**Biorientation of chromosomes in cell division protein 1-like 1 (XELAEV_18005139mg) in Xenopus laevis [A0A974I336]**

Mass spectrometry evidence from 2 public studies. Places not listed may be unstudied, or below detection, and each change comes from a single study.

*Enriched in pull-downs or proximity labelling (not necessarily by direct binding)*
- antibody pull-downs from Xenopus laevis egg extract; SCAI-N antibody pull-down vs control IgG: 4.1× (n=4)
- antibody pull-downs from Xenopus laevis egg extract; SCAI-C antibody pull-down vs control IgG: 3.3× (n=4)

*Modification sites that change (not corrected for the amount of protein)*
- S2377 phosphorylation (A0A974I336): progesterone-matured Xenopus laevis oocytes injected with HA-TRIM21 mRNA; Gwl depletion vs control antibody, at germinal vesicle breakdown: 6.7× lower (n=5)
- S2377 phosphorylation (A0A974I336): progesterone-matured Xenopus laevis oocytes injected with HA-TRIM21 mRNA; Gwl depletion vs control antibody, 4 h after germinal vesicle breakdown: 11× lower (n=5)
- S2379 phosphorylation (A0A974I336): progesterone-matured Xenopus laevis oocytes injected with HA-TRIM21 mRNA; Gwl depletion vs control antibody, 4 h after germinal vesicle breakdown: quantified only in control GVBD+4h (n=5)
- S2380 phosphorylation (A0A974I336): progesterone-matured Xenopus laevis oocytes injected with HA-TRIM21 mRNA; Gwl depletion vs control antibody, 4 h after germinal vesicle breakdown: quantified only in control GVBD+4h (n=5)